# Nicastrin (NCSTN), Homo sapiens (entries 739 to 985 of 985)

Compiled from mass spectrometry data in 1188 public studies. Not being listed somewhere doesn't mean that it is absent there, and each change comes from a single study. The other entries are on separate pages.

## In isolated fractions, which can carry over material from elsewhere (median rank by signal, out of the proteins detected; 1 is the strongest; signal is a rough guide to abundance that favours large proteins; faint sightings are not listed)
• urine, extracellular vesicles | #430 of 1700 (1 study)
• NCCIT cells, membranes | #610 of 3400 (1 study)
• KOPN-8 cells, cell surface | #490 of 2100 (1 study)
• DOK cells, migrasomes | #500 of 2300 (1 study)
• HEK293T cells, SEC61b-positive ER membrane vesicles | #440 of 1700 (1 study)
• MCF7 cells, membrane and organelle fraction | #470 of 1800 (1 study)
• HEK293T cells, mitochondria | #620 of 2900 (1 study)
• TOM-1 cells, cell surface | #560 of 2300 (1 study)
• foreskin fibroblasts, cytoplasm | #900 of 5900 (1 study)
• K562 cells, mitochondria insoluble fraction | #620 of 2700 (1 study)
• skin, amyloid fibril extract | #520 of 1900 (1 study)
• NCI-H358 tumoroids, extracellular matrix extract | #600 of 2500 (1 study)
• LNCaP cells, extracellular vesicles | #760 of 3800 (1 study)
• PNT2 cells, membranes | #680 of 3000 (1 study)
• SEM cells, cell surface | #600 of 2400 (1 study)
• RPE1 cells, DNA-protein cross-links | #600 of 2200 (1 study)
• iPSC-derived astrocytes, extracellular vesicles (Homo sapiens with JC polyomavirus) | #770 of 3600 (1 study)
• MOLM-14 cells, extracellular vesicles | #680 of 2800 (1 study)
• SH-SY5Y cells, mitochondria | #710 of 3000 (1 study)
• RPMI 8226 cells, cell surface | #700 of 2900 (2 studies, 410 to 990)
• Jurkat cells, extracellular vesicles | #880 of 4600 (1 study)
• iPSC-derived astrocytes, extracellular vesicles | #790 of 3600 (1 study)
• K562 cells, mitochondria | #740 of 3100 (1 study)
• fetal cortex cerebroids, insoluble extracellular matrix fraction | #670 of 2500 (1 study)
• HEK293T cells, microsomes | #1100 of 6400 (1 study)
• SUP-B15 cells, cell surface | #680 of 2300 (1 study)
• PC-3 cells, membranes | #970 of 4600 (1 study)
• NCI-H358 cells in decellularized lung scaffold, extracellular matrix extract (Homo sapiens with Rattus norvegicus) | #790 of 3000 (1 study)
• HEK293F cells, microsomes | #870 of 3500 (1 study)
• HEK293T cells, extracellular vesicles | #850 of 3400 (2 studies, 540 to 1200)
• HEK293F cells, cytoplasm | #1100 of 5700 (1 study)
• SK-N-AS cells, plasma membrane | #1000 of 4400 (1 study)
• ascites, extracellular vesicles | #850 of 2900 (1 study)
• virions (Zaire ebolavirus with Homo sapiens) | #900 of 3300 (1 study)
• foreskin fibroblasts, nucleus | #1100 of 4500 (1 study)
• kidney organoids, cellular fraction | #1000 of 4100 (1 study)
• nasal epithelial cells, mucus | #1000 of 4000 (1 study)
• BEAS-2B cells, cytoplasm | #1000 of 3800 (1 study)
• SK-N-BE(2)-C cells, plasma membrane | #1200 of 4900 (1 study)
• fibroblasts, organelles | #1500 of 6700 (1 study)
• fibroblasts, organelles (Homo sapiens with Murine respirovirus) | #1500 of 6700 (1 study)
• engineered vascular tissue, ECM-enriched extract (guanidine) | #1700 of 7800 (1 study)
• angular gyrus, sarkosyl-insoluble fraction | #1700 of 7500 (1 study)
• cerebral cortex, microvessels | #1700 of 6100 (1 study)

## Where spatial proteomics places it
• endoplasmic reticulum | MRC-5 cells, fibroblasts, HEK293 cells, A549 cells
• plasma membrane | U2OS cells, SGBS adipocytes, SGBS preadipocytes
• endoplasmic reticulum, including peroxisome | HCC827 cells, NCI-H322 cells

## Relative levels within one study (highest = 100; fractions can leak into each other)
• biliary tract cancer cell lines 100, pancreas cancer cell lines 75, upper aerodigestive tract cancer cell lines 71, endometrium cancer cell lines 68, down to thyroid cancer cells 37
• BT-549 cells 100, HCC1187 cells 74, HCC70 cells 68, HCC1954 cells 64, down to MCF7 cells 50
• HCC2157 cells 100, BT-549 cells 75, MDA-MB-453 cells 63, HCC1599 cells 50, down to HCC1937 cells 43
• hepatic stellate cells 100, Kupffer cells 94, liver sinusoidal endothelial cells 43, hepatocytes 21
• foreskin fibroblasts 100, induced pluripotent stem cells 47, embryoid bodies 47
• REH cells cell surface 100, EBV B lymphoblastoid cells cell surface 55, RS4;11 cells cell surface 46, KOPN-8 cells cell surface 19, down to BV-173 cells cell surface 8
• THP-1 cells 100, HL-60 cells 78, SIG-M5 cells 66, SKM-1 cells 65, down to RS4;11 cells 30
• SK-MEL-3 cells 100, SH-4 cells 64, G-361 cells 56, SK-MEL-1 cells 46, down to A375 cells 24
• TALL-104 cells 100, COG-LL-402h cells 92, COG-LL-355h cells 82, COG-LL-319h cells 71, down to NALL-1 cells 35
• fractions of trophectoderm stem cells: extracellular vesicles 100, nanovesicles 27, whole 11
• SK-N-AS cells 100, HEK293T cells 58, CAL-33 cells 57, Jurkat cells 36
• RPE1 cells 100, U2OS cells 77, HEK293T cells 70, HCT116 cells 53
• PLC/PRF/5 cells 100, Hep3B cells 74, PH5CH hepatocytes 67, HLE cells 64, down to HuH-1 cells 41
• NCI-H2030 cells 100, NCI-H1975 cells 100, SK-MEL-2 cells 84, SK-MEL-147 cells 82, down to Jurkat cells 31
• MIA PaCa-2 cells 100, HPAC cells 90, AsPC-1 cells 87, PANC-1 cells 58, down to SW1990 cells 15
• PLC/PRF/5 cells 100, Hep3B cells 74, PH5CH-LTm cells 70, PH5CH cells 67, down to HuH-1 cells 41
• astrocytes 100, GIN8 cells 92, GIN31 cells 87, GIN28 cells 32
• GIN8 cells membranes 100, GIN31 cells membranes 100, astrocytes membranes 86, GIN28 cells membranes 44
• fractions of HEK293T cells: REEP5-positive ER membrane vesicles 100, microsomes 42, whole 22
• fractions of HEK293T cells: SEC61b-positive ER membrane vesicles 100, microsomes 41, whole 21

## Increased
• 6 Gy irradiation (48 h) vs untreated, in PBRM1 knockout cells, in human 1BR3-hTERT immortalized fibroblasts: 1.4-fold (n=2)
• PeS-9 (4 µM, 48 h) vs DMSO vehicle, in human 22Rv1 prostate cancer cells: 1.7-fold (n=3)
• gemcitabine (20 nM, 24 h) vs untreated, in human A375 melanoma cells: 1.7-fold (n=3)
• vemurafenib (24 h) vs untreated, in human A375 melanoma cells: 1.8-fold (n=3)
• PRDX6 knockdown vs control siRNA, in human A549 lung carcinoma cells: 1.5-fold (n=3)
• PRDX6 knockdown vs control siRNA, both with 4 Gy ionizing radiation, in human A549 lung carcinoma cells: 1.6-fold (n=3)
• adrenocortical tumour vs normal adrenal tissue, in adrenal gland tissue from children: 1.6-fold (n=32)
• osteogenic induction for 14 days vs growth medium (day 0), mock control cells, in human ASC/TERT1 adipose-derived mesenchymal stem cells carrying an empty vector: 2-fold (n=3)
• 24 h after induction vs uninduced, both DMSO vehicle, in chromatin fraction of human BLaER1 cells: 1.8-fold (n=3)
• 7 days storage vs immediate processing, citrate tube, in large extracellular vesicles isolated from blood plasma of healthy adults: 4.3-fold (n=3)
• doxycycline-induced EWSR1-FLI1 knockdown vs untreated, in human CHLA-10 Ewing sarcoma cells with doxycycline-inducible EWSR1-FLI1 shRNA: 1.5-fold (n=3)
• 96 h after BCR stimulation vs before stimulation, in primary chronic lymphocytic leukemia B cells from peripheral blood of patients, cultured ex vivo: 2.6-fold (n=6)
• 1% O2 vs 20% O2 for 7 days, in primary human coronary artery endothelial cells cultured for 7 days: 2.4-fold (n=5)
• cortical organoids (IDMA medium) vs undifferentiated iPSCs, in 10-week cortical organoids differentiated from human induced pluripotent stem cells vs human induced pluripotent stem cells (UCLiOO017-A-1 line): 1.9-fold (n=3)
• cortical organoids (BrainPhys medium) vs undifferentiated iPSCs, in 10-week cortical organoids differentiated from human induced pluripotent stem cells vs human induced pluripotent stem cells (UCLiOO017-A-1 line): 2-fold (n=3)
• STM METTL3 inhibitor vs DMSO, in cultured human cells: 1.6-fold (n=4)
• doxycycline-induced anti-PRSS35 shRNA vs anti-PRSS35 shRNA without doxycycline (DMSO), in extracellular matrix purified from cultured human dermal fibroblasts with inducible shRNA, treated with sorbitol: 1.7-fold (n=3)
• conversion into adipocyte-like cells vs non-converted fibroblasts, in normal human dermal fibroblasts cultured in vitro: 2.5-fold (n=6)
• 60 days of differentiation vs undifferentiated stem cells, in human neocortex-derived neuroepithelial stem cell cultures: 2.4-fold (n=3)
• 90 days of differentiation vs undifferentiated stem cells, in human neocortex-derived neuroepithelial stem cell cultures: 2.4-fold (n=3)
• 120 days of differentiation vs undifferentiated stem cells, in human neocortex-derived neuroepithelial stem cell cultures: 1.9-fold (n=2)
• doxycycline-induced EWSR1-FLI1 knockdown vs untreated, in human EW-1 Ewing sarcoma cells with doxycycline-inducible EWSR1-FLI1 shRNA: 1.6-fold (n=3)
• doxycycline-induced EWSR1-FLI1 knockdown vs untreated, in human EW-22 Ewing sarcoma cells with doxycycline-inducible EWSR1-FLI1 shRNA: 1.5-fold (n=3)
• doxycycline-induced EWSR1-FLI1 knockdown vs untreated, in human EW-7 Ewing sarcoma cells with doxycycline-inducible EWSR1-FLI1 shRNA: 1.8-fold (n=3)
• YRDC knockdown vs control knockdown, both in high threonine medium, in human GSC456 glioblastoma stem cells: 1.4-fold (n=4)
• gefitinib-resistant HCC827/GR vs parental HCC827, in human HCC827 lung adenocarcinoma cells: 1.9-fold (n=3)
• AOX expression in COX6B1 knockout vs COX6B1 knockout, in human HEK293 cells: 1.5-fold (n=3)
• 14 days on 2D polystyrene vs day 0, in CD34-positive hematopoietic stem cells from mobilized peripheral blood of healthy donors, expanded in vitro: 1.6-fold (n=4)
• 14 days on 3D PDMS scaffolds vs day 0, in CD34-positive hematopoietic stem cells from mobilized peripheral blood of healthy donors, expanded in vitro: 1.6-fold (n=4)
• day 11 vs day 7 of culture, in human hematopoietic stem cells cultured ex vivo: 3.8-fold (n=4)
• Torin2 (24 h) vs DMSO, in human HMC3 microglial cells: 2.2-fold (n=3)
• PHD2 and GSTP1 double knockout vs control, in human HT29 colorectal cancer cells: 1.5-fold (n=3)
• induced hepatocytes vs iPSCs, both control, in induced hepatocytes differentiated from human iPSCs in culture vs human induced pluripotent stem cells: 1.7-fold (n=5)
• day 1 vs day 0 of neuronal differentiation, in H9 human embryonic stem cells differentiating into induced neurons by NGN2 induction: 1.4-fold (n=2)
• day 2 vs day 0 of neuronal differentiation, in H9 human embryonic stem cells differentiating into induced neurons by NGN2 induction: 1.7-fold (n=2)
• day 4 vs day 0 of neuronal differentiation, in H9 human embryonic stem cells differentiating into induced neurons by NGN2 induction: 2.1-fold (n=2)
• day 6 vs day 0 of neuronal differentiation, in H9 human embryonic stem cells differentiating into induced neurons by NGN2 induction: 2.3-fold (n=2); this study has 3 more such comparisons
• 9 days of differentiation vs undifferentiated iPSCs, in human iPSC-derived NGN2-induced glial-free excitatory neurons (igNeurons) differentiated from iPSCs: 2-fold (n=3)
• day 7 of neuronal induction vs undifferentiated iPSCs, in human iPSC-derived cells carrying doxycycline-inducible NGN2, cultured feeder-free: 1.6-fold (n=3)
• day 14 of neuronal induction vs undifferentiated iPSCs, in human iPSC-derived cells carrying doxycycline-inducible NGN2, cultured feeder-free: 1.7-fold (n=3)
• day 3 of neuronal differentiation vs undifferentiated iPSCs, in human KOLF2.1J iPSCs differentiated into neurons in culture: 1.8-fold (n=5)
• day 5 vs day 0 of doxycycline-induced NGN3 differentiation, in human NGN3-inducible iPSC-derived neurons (NGN3m line) differentiated in culture: 2-fold (n=3)
• day 5 vs day 3 of doxycycline-induced NGN3 differentiation, in human NGN3-inducible iPSC-derived neurons (NGN3m line) differentiated in culture: 1.9-fold (n=3)
• day 7 of differentiation vs day 0 iPSCs, in human Ff-I01 iPSCs differentiated into hepatocyte-like cells in 2D culture: 1.3-fold (n=3)
• day 9 of differentiation vs day 0 iPSCs, in human Ff-I01 iPSCs differentiated into hepatocyte-like cells in 2D culture: 1.4-fold (n=3)
• day 11 of differentiation vs day 0 iPSCs, in human Ff-I01 iPSCs differentiated into hepatocyte-like cells in 2D culture: 2.1-fold (n=3)
• day 13 of differentiation vs day 0 iPSCs, in human Ff-I01 iPSCs differentiated into hepatocyte-like cells in 2D culture: 2.5-fold (n=3); this study has 2 more such comparisons
• basal-out suspension culture vs Matrigel culture, both in differentiation medium for 6 days, in human jejunal enteroids derived from adult stem cells: 3.2-fold (n=4)
• apical-out suspension culture vs Matrigel culture, both in differentiation medium for 6 days, in human jejunal enteroids derived from adult stem cells: 3.9-fold (n=4)
• MYLIP knockdown vs non-targeting control, in lysosomes isolated by Lyso-IP from human K562 CRISPRi cells (total lysosomal extract): 1.5-fold (n=3)
• hepatocellular carcinoma tumor vs adjacent non-tumor tissue, in liver tissue from patients with hepatocellular carcinoma: 3.1-fold (n=124)
• hepatocellular carcinoma tumor vs matched adjacent non-tumor tissue, in liver tissue of hepatocellular carcinoma patients: 2.6-fold (n=8)
• lymphocyte-rich hepatocellular carcinoma vs adjacent normal tissue, in formalin-fixed paraffin-embedded liver tissue from patients with hepatocellular carcinoma: 1.9-fold (n=13)
• hepatocellular carcinoma tumor vs adjacent non-tumorous liver, in immune cell-depleted cell pellets (tumor, hepatocyte and stromal cells) from liver tissue of patients with hepatocellular carcinoma: 2.9-fold (n=29)
• apalutamide-resistant vs parental, in human LNCaP prostate cancer cells grown as 3D organoids in matrix: quantified only in Apalutamide-resistant 3D (n=4)
• day 15 of differentiation vs day 0, wild type, in human LUHMES cells differentiated towards neurons in culture: 2.4-fold (n=3)
• M1 macrophages vs monocytes, in monocyte-derived myeloid cells from healthy human blood donors vs monocytes from healthy human blood donors: 2.1-fold (n=3)
• STARD7 shRNA knockdown vs control shRNA, in human MCF7 breast cancer cells: 1.9-fold (n=3)
• cisplatin-resistant vs cisplatin-sensitive, in human MDA-MB-231 triple-negative breast cancer cells: 1.8-fold (n=3)
• palbociclib (7 days) vs DMSO, in serum-containing medium, in human MDA-MB-231 breast cancer cells: 1.6-fold (n=2)
• palbociclib (7 days) vs DMSO, serum-free medium for the last 24 h, in human MDA-MB-231 breast cancer cells: 1.6-fold (n=3)
• palbociclib (7 days) vs DMSO, in serum-free culture medium of human MDA-MB-231 breast cancer cells: 1.9-fold (n=3)
• CPYPP (10 µM, 24 h) vs untreated, in human MDA-MB-435 cells: 1.6-fold (n=2)
• CD44 siRNA knockdown vs control, in human MDA-MB-468 breast cancer cells: 1.4-fold (n=3)
• doxycycline-induced EWSR1-FLI1 knockdown vs untreated, in human MHH-ES-1 Ewing sarcoma cells with doxycycline-inducible EWSR1-FLI1 shRNA: 1.6-fold (n=3)
• day 21 neural stem cells vs day 0 iPSCs, in 3D neural stem cell spheroids derived from human SBAD2 iPSCs by neural induction vs human SBAD2 induced pluripotent stem cells: 1.7-fold (n=5)
• RMC-7977 (168 h) vs DMSO, in human PANC-1 pancreatic cancer cells: 1.7-fold (n=3)
• pancreatoblastoma vs normal, in formalin-fixed paraffin-embedded pancreas tissue from people: 1.5-fold (n=9)
• day 18 vs day 0 of neuronal induction, 2D culture, in human ReNcell neural stem cells differentiated into neurons: 2-fold (n=2)
• retinoic acid (7 days) vs vehicle, in human SH-SY5Y neuroblastoma cells: 7.6-fold (n=3)
• differentiated vs undifferentiated, wild type, in human SH-SY5Y neuroblastoma cells: 2.1-fold (n=3)
• differentiation for 10 days vs undifferentiated, wild type, in human SH-SY5Y neuroblastoma cells: 2.6-fold (n=3)
• abrocitinib 4 weeks vs before treatment, lesional skin, in skin tape strips from adults with moderate-to-severe atopic dermatitis, abrocitinib arm: 2.4-fold (n=11)
• TNF plus cycloheximide (4 h) vs before treatment, in culture supernatant of human THP-1 cells: 3.8-fold (n=4)
• TNF plus cycloheximide (24 h) vs before treatment, in culture supernatant of human THP-1 cells: 4.9-fold (n=4)
• PMA-differentiated M0 macrophages vs undifferentiated THP-1 monocytes, in PMA-differentiated human THP-1 macrophages vs human THP-1 cells: 2.3-fold (n=3)
• TA shRNA knockdown vs no knockdown, both with doxycycline for 9 days, in human WaGa Merkel cell carcinoma cells: 2.3-fold (n=3)

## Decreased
• term vs second trimester gestation, in extracellular vesicles isolated from human amniotic fluid: 3.6-fold (n=6)
• 3D culture vs 2D culture, in human C3A hepatocellular carcinoma cells: 2.7-fold (n=3)
• SARS-CoV-2 infection (24 h) vs mock, in human Calu-3 cells: 1.5-fold (n=3)
• subarachnoid hemorrhage vs control, in cerebrospinal fluid from human patients: 1.6-fold (n=4)
• Plasmax vs DMEM culture medium, in human CRL-1620 brain cancer cells: 1.7-fold (n=3)
• 5 µM FRB44 vs untreated, in patient-derived GNS166 glioma stem cells cultured as adherent neural stem cell cultures: 1.6-fold (n=4)
• 5 µM FRB56 vs untreated, in patient-derived GNS166 glioma stem cells cultured as adherent neural stem cell cultures: 1.6-fold (n=4)
• AAV5 triple transfection (72 h) vs mock transfection, in human FreeStyle 293-F (HEK293) suspension cells: 2-fold (n=3)
• HNF4A DNA-binding domain deletion vs wild type, at day 16, in immature hepatocytes (day 16 of differentiation) derived from human embryonic stem cells: 1.6-fold (n=4)
• iPSC 201B7 vs parental dermal fibroblasts, in human induced pluripotent stem cells 201B7 vs human dermal fibroblasts HDF1388 in culture: 2.1-fold (n=3)
• passage 0 vs day 17 of differentiation, in human induced pluripotent stem cells differentiated into keratinocytes in culture: 1.8-fold (n=5)
• day 14 of neuronal differentiation vs undifferentiated iPSCs, in human KOLF2.1J iPSCs differentiated into neurons in culture: 1.9-fold (n=5)
• day 28 of neuronal differentiation vs undifferentiated iPSCs, in human KOLF2.1J iPSCs differentiated into neurons in culture: 1.7-fold (n=5)
• chronic BRAF-inhibitor resistant vs parental, both DMSO-treated, in human K029A melanoma cells: 1.4-fold (n=3)
• ATP6V1E1 knockdown vs non-targeting control, in lysosomes isolated by Lyso-IP from human K562 CRISPRi cells (total lysosomal extract): 2.2-fold (n=3)
• aortic valve stenosis vs mitral valve regurgitation, in left ventricular myocardial tissue of human adults: 1.6-fold (n=17)
• CL1-5 cell line vs CL1-0 cell line, in membrane proteins from human lung adenocarcinoma cell lines: 1.6-fold (n=3)
• long-term estrogen-deprived (LTED) vs parental, both serum-starved and unstimulated, in human MCF7 breast cancer cells: 1.6-fold (n=3)
• tamoxifen-resistant (TAMR) vs parental, both serum-starved and unstimulated, in human MCF7 breast cancer cells: 1.7-fold (n=3)
• Melbourne Medium vs conventional DMEM, both in 2D culture, in human MDA-MB-231 breast cancer cells: 1.9-fold (n=4)
• MDA-MB-231 triple-negative breast cancer cells vs non-tumorigenic MCF-10A cells, in human MDA-MB-231 breast cancer cells vs human MCF-10A breast epithelial cells: 1.6-fold (n=9)
• STAU1 knockdown vs control, in human RD embryonal rhabdomyosarcoma cells: 1.6-fold (n=3)
• 12 h after enzymatic dissociation vs undissociated monolayer, in human induced pluripotent stem cell-derived retinal pigment epithelium monolayers: 1.6-fold (n=3)
• 48 h after enzymatic dissociation vs undissociated monolayer, in human induced pluripotent stem cell-derived retinal pigment epithelium monolayers: 2.5-fold (n=3)
• KSFM vs MEM culture medium in RWPE-1 cells, in human RWPE-1 benign prostate epithelial cells: 2.2-fold (n=3)
• synovial sarcoma vs undifferentiated pleomorphic sarcoma, in formalin-fixed paraffin-embedded soft tissue sarcoma tumours from patients: 2.2-fold (n=8)
• elexacaftor/tezacaftor/ivacaftor therapy (3 months) vs before therapy, in cystic fibrosis, in sputum of adults and adolescents: 1.5-fold (n=33)
• primary ciliary dyskinesia vs cystic fibrosis before therapy, in sputum of adults and adolescents: 1.8-fold (n=29)
• OPE mixture 1:20,000 vs vehicle, in human THP-1 macrophages: 2.1-fold (n=3)
• DON plus prostratin vs untreated, in human U1 promonocytic cells latently infected with HIV-1: 1.3-fold (n=3)
• recipients 4 weeks after transplantation vs donors before transplantation, in urine of people in living kidney transplantation: 2.1-fold (n=23)

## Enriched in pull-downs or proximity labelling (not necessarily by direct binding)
• FLAG-SPSB1 pull-down vs empty vector pull-down, in anti-FLAG pull-downs from human 293FT cells: 4.4-fold (n=4)
• anti-PD-L1 proximity biotinylation pull-down vs IgG1 isotype control, in streptavidin pull-downs of surface proximity-biotinylated proteins from human BLM melanoma cells: 3.6-fold (n=3)
• RP11-433J24.5 microprotein pull-down vs FLAG control, in anti-FLAG pull-downs from human cells expressing FLAG-tagged constructs: quantified only in RP11-433J24.5 bait (n=3)
• TXNDC15-GFP pull-down vs control IP, in GFP pull-downs from human cultured epithelial cells: 5.3-fold (n=2)
• x-alk-TA probe with UV vs without UV, in neutravidin pull-downs of clicked probe-labeled proteins from human epithelial cancer cells: 18-fold (n=4)
• HA lysosome IP vs FLAG control IP, both mepazine-treated, in lysosome immunoprecipitates (LysoIP, HA-tagged) from patient-derived glioblastoma stem-like cells vs FLAG-tag control immunoprecipitates from patient-derived glioblastoma stem-like cells: quantified only in HA mepazine (n=4)
• RNase H digestion of 28S rRNA vs no RNase H, in UV-crosslinked human HCT116 cells, RNA-crosslinked proteins released by targeted RNase H digestion: 4.7-fold (n=5)
• wild-type GCase pull-down vs empty vector control, in anti-FLAG pull-downs from human Flp-In T-REx HEK293 cells inducibly expressing V5-FLAG-tagged GCase or empty vector: 74-fold (n=2)
• E326K GCase pull-down vs empty vector control, in anti-FLAG pull-downs from human Flp-In T-REx HEK293 cells inducibly expressing V5-FLAG-tagged GCase or empty vector: 71-fold (n=2)
• L444P GCase pull-down vs empty vector control, in anti-FLAG pull-downs from human Flp-In T-REx HEK293 cells inducibly expressing V5-FLAG-tagged GCase or empty vector: 110-fold (n=2)
• EGFP-MAST1 truncation mast27 pull-down vs EGFP alone, in GFP-Trap pull-downs from human HEK293 cells overexpressing EGFP-tagged constructs: quantified only in MAST1 trunc 27 (n=3)
• EGFP-MAST1 truncation mast116 pull-down vs EGFP alone, in GFP-Trap pull-downs from human HEK293 cells overexpressing EGFP-tagged constructs: quantified only in MAST1 trunc 116 (n=3)
• EGFP-MAST1 truncation mast168 pull-down vs EGFP alone, in GFP-Trap pull-downs from human HEK293 cells overexpressing EGFP-tagged constructs: quantified only in MAST1 trunc 168 (n=3)
• GlcNAz labeling vs no GlcNAz, in GlcNAz click-chemistry pull-downs from human HEK293T cells: 9.7-fold (n=3)
• Halo-SAP25 1-200 pull-down vs Halo alone, in Halo-tag affinity purifications from transiently transfected human 293T cells: quantified only in SAP25 1-200 (n=2)
• organic solvent extraction followed by Ti4+-IMAC capture vs total cell lysate, in human 293T cells: 26-fold (n=3)
• ALFA-calnexin pull-down vs empty vector pull-down, in anti-ALFA pull-downs from human HEK293T CNX knockout cells: quantified only in ALFA-CNX (n=3)
• TMEM192-3xHA vs TMEM192-2xFLAG IP, in parental cells, in lysosome immunoprecipitations from human 293T cells expressing tagged TMEM192: 20-fold (n=4)
• TMEM192-3xHA vs TMEM192-2xFLAG IP, in TECPR2 mutant cells, in lysosome immunoprecipitations from human 293T cells expressing tagged TMEM192: 9.6-fold (n=4)
• biotinylated glycoproteins vs non-biotinylated background, parental cells, in cell surface of human 293T cells: 550-fold (n=4)
• biotinylated glycoproteins vs non-biotinylated background, TECPR2 mutant cells, in cell surface of human 293T cells: 240-fold (n=4)
• lysosomal APEX2 (LAMP1) vs cytosolic APEX2 (NES), in streptavidin pull-downs of APEX2-biotinylated proteins from human HEK293T cells: 9.9-fold (n=3)
• late endosome/lysosome APEX2 (LAMTOR1) vs cytosolic APEX2 (NES), in streptavidin pull-downs of APEX2-biotinylated proteins from human HEK293T cells: 8.7-fold (n=3)
• PLD3-FLAG pull-down vs untagged PLD3 control, in anti-FLAG pull-downs from human HEK293T cells co-expressing PLD3 and FICD: quantified only in PLD3-FLAG bait (n=3)
• EMC1-myc (Bpa variants) pull-down vs empty vector control, in anti-myc pull-downs from human HEK293T cells: 12-fold (n=4)
• ER-tag anti-HA IP vs control-tag IP, in human HEK293T cells expressing EMC3-mScarlet epitope-tag constructs: 28-fold (n=3)
• N3pSof probe (200 µM) vs DMSO, in probe-labelled protein enrichments from human HEK293T cells: 2-fold (n=4)
• proN6pA probe (100 µM) vs DMSO, in probe-labelled protein enrichments from human HEK293T cells: 3.4-fold (n=4)
• GFP-TSPN6 pull-down vs GFP alone, in anti-GFP pull-downs from human MCF-7 cells overexpressing GFP-tagged proteins vs anti-GFP pull-downs from human MCF-7 cells overexpressing GFP: quantified only in GFP-TSPN6 (n=4)
• TLR7 probe vs IgG control, in streptavidin pull-downs of cell-surface proximity-labelled human MEL562 melanoma cells: 6.8-fold (n=3)
• Ac4GalNAz-labelled pull-down vs vehicle (DMSO) pull-down, in streptavidin pull-downs of newly synthesized extracellular matrix proteins from human NCI-H358 lung carcinoma cell tumoroids: 9.3-fold (n=4)
• MAP1B pull-down vs control pull-down, cytosolic fraction, in immunoprecipitates from cytosolic fractions of human neural stem cells: quantified only in cytosol MAP1B (n=3)
• 673A-Ald probe pull-down vs DMSO no-probe control, in streptavidin pull-downs from human cells with doxycycline-induced NRAS Q61R expression after 14 days of senescence induction: quantified only in 673A-Ald probe (n=4)
• endocytosed biotinylated capture vs control capture, hypoxia, in streptavidin pull-downs from patient-derived glioblastoma culture U3047MG: 7.6-fold (n=3)
• surface-biotinylated capture vs control capture, hypoxia, in streptavidin pull-downs from patient-derived glioblastoma culture U3017MG: 13-fold (n=3)
• endocytosed biotinylated capture vs control capture, hypoxia, in streptavidin pull-downs from patient-derived glioblastoma culture U3017MG: 10-fold (n=3)
• HA-FLAG-CCNF pull-down vs HA-FLAG-TBC1D7 pull-down, in anti-HA pull-downs from human SH-SY5Y cells stably expressing HA-FLAG-tagged proteins: 2.7-fold (n=3)
• probe 2 vs Navtemadlin alone without probe, in streptavidin-enriched proteins from human SJSA-1 cells photo-crosslinked with clickable probes: quantified only in Probe 2 (n=4)
• OB-b3 probe (1 µM) vs null probe (20 µM), in biotin-azide Neutravidin pull-downs of photo-crosslinked probe-labelled proteins from human SJSA-1 cells: quantified only in OB-b3 probe (n=4)
• OP-1 probe (10 µM) vs null probe (20 µM), in biotin-azide Neutravidin pull-downs of photo-crosslinked probe-labelled proteins from human SJSA-1 cells: quantified only in OP-1 probe (n=4)
• PP-2 probe (5 µM) vs null probe (20 µM), in biotin-azide Neutravidin pull-downs of photo-crosslinked probe-labelled proteins from human SJSA-1 cells: quantified only in PP-2 probe (n=4)
• basolateral biotinylated pull-down vs non-biotinylated background, in NeutrAvidin pull-downs from polarized human T84 cell monolayers on transwell inserts: 5.5-fold (n=4)
• surface-biotinylated capture vs control capture, normoxia, in streptavidin pull-downs from human U87MG glioma cells: quantified only in Surface normoxia (n=3)
• surface-biotinylated capture vs control capture, hypoxia, in streptavidin pull-downs from human U87MG glioma cells: quantified only in Surface hypoxia (n=3)
• endocytosed biotinylated capture vs control capture, normoxia, in streptavidin pull-downs from human U87MG glioma cells: quantified only in Endocytosed normoxia (n=3)
• endocytosed biotinylated capture vs control capture, hypoxia, in streptavidin pull-downs from human U87MG glioma cells: quantified only in Endocytosed hypoxia (n=3)

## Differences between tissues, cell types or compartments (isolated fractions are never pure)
• late vs early endosomes, infected without amphotericin B, in Homo sapiens A549 cells: 3.9-fold higher (n=3)
• CAF secretome vs colorectal cancer cell secretome, in Homo sapiens culture medium: 1.3-fold lower (n=9)
• membrane/organelle fraction vs cytosol, resting cells, in Homo sapiens CD4+ T cells: 2.6-fold higher (n=3)
• exomeres vs extracellular vesicle pellet, 2D culture, in conditioned medium of human DiFi colorectal cancer cells: 8-fold lower (n=3)
• non-vesicular fraction vs small EVs, in conditioned medium of human DiFi colorectal cancer cells grown in a 3D hollow-fiber bioreactor: 9-fold lower (n=4)
• embryonic stem cells vs foreskin fibroblasts, in Homo sapiens: 2.3-fold lower (n=3)
• fibroblastic foci vs IPF alveoli, in laser-capture microdissected formalin-fixed lung tissue from humans: 4.9-fold lower (n=12)
• fibroblasts vs iPSCs, in Homo sapiens: 2.1-fold higher (n=3)
• foreskin fibroblasts vs HS980 embryonic stem cells, in Homo sapiens: 1.3-fold higher (n=3)
• nuclear fraction vs cytoplasmic fraction, in Homo sapiens HEK293F cells: 3-fold lower (n=4)
• microsomes vs cell lysate, in human HEK293T cells expressing cleavable epitope-tagged REEP5: 1.9-fold higher (n=3)
• microsomes vs cell lysate, in human HEK293T cells expressing cleavable epitope-tagged SEC61b: 1.9-fold higher (n=3)
• hepatic stellate cells vs hepatocytes, in Homo sapiens: 4.9-fold higher (n=3)
• HT-29 cells vs iPSCs, in Homo sapiens: 1.5-fold lower (n=3)
• 100,000 g pellet vs 10,000 g pellet, in extracellular vesicles from conditioned medium of human Jurkat cells: 2.3-fold higher (n=3)
• KURAMOCHI vs CAOV3 cells, in Homo sapiens: 1.6-fold lower (n=6)
• MoVes vs small EVs, in extracellular vesicles from human MDA-MB-231 breast cancer cells: 1.5-fold higher (n=3)
• monocytes vs CD8+ T cells, in Homo sapiens: 2.3-fold higher (n=4)
• hSYN1::dTomato+ neurons vs SOX2::EGFP+ progenitors at day 40, in Homo sapiens: 1.6-fold lower (n=3)
• hSYN1::dTomato+ neurons vs SOX2::EGFP+ progenitors at day 120, in Homo sapiens: 1.3-fold higher (n=3)
• small extracellular vesicles vs cell lysate, in human SW480 colorectal cancer cells: quantified only in SW480 sEV (n=3)
• large extracellular vesicles vs cell lysate, in human SW480 colorectal cancer cells: quantified only in SW480 lEV (n=3)
• small membrane-bound remnants vs cell lysate, in human SW480 colorectal cancer cells: quantified only in SW480 sMB-R (n=3)
• extruded nanovesicles vs whole cell lysate, in Homo sapiens trophectoderm stem cells: 2-fold higher (n=5)
• extracellular vesicles vs whole cell lysate, in Homo sapiens trophectoderm stem cells: 9.2-fold higher (n=6)

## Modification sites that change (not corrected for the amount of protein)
• K591 acetylation (Q92542): HDAC3 knockout with catalytically inactive HDAC3 vs wild type, in human HAP1 cells: 1.5-fold higher (n=3)